== Phospholipids and free fatty acids in the canine cancer cell line Abram (negative-ion lipidomics) [1-161 of 322] ==

Abram is one of a set of canine tumour cell lines characterised for ferroptosis sensitivity and lipid composition. Untreated cultured cells were detached, washed and extracted with methyl-tert-butyl ether for negative-ion reversed-phase LC-MS. This mode covers phosphatidylcholines, phosphatidylethanolamines and other glycerophospholipids, cardiolipins, lysophospholipids and free fatty acids.

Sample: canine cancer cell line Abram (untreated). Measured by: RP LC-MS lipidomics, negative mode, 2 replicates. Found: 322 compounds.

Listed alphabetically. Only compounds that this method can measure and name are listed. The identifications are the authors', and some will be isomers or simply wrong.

- Arachidonic acid
- CL 16:0_16:1_16:1_18:1 (tentative)
- CL 16:0_16:1_18:1_18:1
- CL 16:0_16:1_18:1_20:4 (tentative)
- CL 16:0_18:1_18:1_18:1
- CL 16:0_18:1_18:1_20:4 (tentative)
- CL 16:1_16:1_16:1_18:1 (tentative)
- CL 16:1_16:1_18:1_18:1
- CL 16:1_16:1_18:1_18:2
- CL 16:1_16:1_18:1_20:4 (tentative)
- CL 16:1_16:1_18:1_22:4 (tentative)
- CL 16:1_18:1_18:1_18:1
- CL 16:1_18:1_18:1_18:2
- CL 16:1_18:1_18:2_18:2
- CL 16:1_18:1_18:2_20:4
- CL 18:1_18:1_18:1_18:1
- CL 18:1_18:1_18:1_18:2
- CL 18:1_18:1_18:1_20:4 (tentative)
- CL 18:1_18:1_18:2_18:2
- CL 18:1_18:1_18:2_20:4 (tentative)
- CL 18:1_18:2_18:2_18:2
- DHA
- Eicosatrienoic acid
- Eicosenoic acid
- EPA
- FA 16:1
- FA 18:1
- FA 18:2
- FA 20:2
- FA 22:4
- LPC 16:0
- LPC 16:1
- LPC 18:0
- LPC 18:1
- LPE 16:0
- LPE 16:1
- LPE 18:0
- LPE 18:1
- LPE 20:2
- LPE 20:4
- LPE 22:4
- LPE 22:5
- LPE O-18:1
- LPE P-16:0
- LPE P-20:0
- LPG 18:1
- LPG 22:6
- LPI 18:0
- LPI 18:1
- LPI 20:3
- LPI 20:4
- LPS 18:1
- Palmitic acid
- PC 14:0_14:0
- PC 14:0_16:0
- PC 14:0_16:1
- PC 14:1_16:1
- PC 14:1_20:4
- PC 15:0_16:0
- PC 15:0_16:1
- PC 15:1_16:1
- PC 15:1_18:2
- PC 16:0_16:0
- PC 16:0_16:1
- PC 16:0_17:1
- PC 16:0_18:0
- PC 16:0_18:1
- PC 16:0_18:3
- PC 16:0_20:0
- PC 16:0_20:3
- PC 16:0_20:4
- PC 16:0_20:5
- PC 16:0_22:1
- PC 16:0_22:6
- PC 16:0_24:0
- PC 16:0_24:1
- PC 16:0_26:0
- PC 16:1_16:1
- PC 16:1_17:1
- PC 16:1_18:1
- PC 16:1_18:2
- PC 16:1_18:3
- PC 16:1_20:4
- PC 16:1_20:5
- PC 16:1_22:6
- PC 17:0_18:0
- PC 17:1_18:1
- PC 17:1_20:2
- PC 17:1_20:4
- PC 18:0_18:1
- PC 18:0_18:3
- PC 18:0_18:4
- PC 18:0_20:4
- PC 18:0_20:5
- PC 18:0_22:3
- PC 18:0_22:4
- PC 18:0_22:5
- PC 18:0_22:6
- PC 18:0_24:4
- PC 18:1_18:1
- PC 18:1_18:2
- PC 18:1_19:0
- PC 18:1_19:1
- PC 18:1_20:1
- PC 18:1_20:2
- PC 18:1_20:4
- PC 18:1_20:5
- PC 18:1_22:1
- PC 18:1_22:2
- PC 18:1_22:4
- PC 18:1_22:5
- PC 18:1_22:6
- PC 18:1_24:0
- PC 18:1_24:1
- PC 18:1_24:2
- PC 19:0_20:2
- PC 20:1_20:3
- PC 20:3_20:4
- PC 20:4_20:4
- PC 20:4_22:5
- PC 20:4_22:6
- PC O-16:0/14:0
- PC O-16:0/16:0
- PC O-16:0/16:1
- PC O-16:0/20:4
- PC O-16:0/22:1
- PC O-16:1/18:1
- PC O-18:0/16:0
- PC O-18:0/18:1
- PC O-18:0/20:4
- PC O-18:0/22:1
- PC O-18:0/22:4
- PC O-18:1/16:0
- PC O-18:1/16:1
- PC O-18:1/20:4
- PC O-20:0/16:0
- PC O-22:0/16:0
- PC P-16:0/16:0
- PC P-16:0/20:4
- PC P-16:1/18:1
- PC P-16:1/20:4
- PC P-16:1/22:4
- PC P-18:1/20:4
- PE 14:0_16:0
- PE 14:0_16:1
- PE 14:0_20:4
- PE 16:0/16:0
- PE 16:0_16:1
- PE 16:0_17:1
- PE 16:0_18:0
- PE 16:0_18:1
- PE 16:0_18:3
- PE 16:0_20:3
- PE 16:0_20:4
- PE 16:0_20:5
- PE 16:0_22:6
- PE 16:1_16:1
- PE 16:1_18:1
- PE 16:1_18:2
- PE 16:1_20:3
- PE 16:1_20:4

Cardiolipins, the signature lipids of the inner mitochondrial membrane, are well represented and mostly carry 16:1, 18:1 and 18:2 chains. The phospholipid list is rich in ether-linked and plasmalogen PE species, many bearing 20:4, 22:4 or 22:5 chains.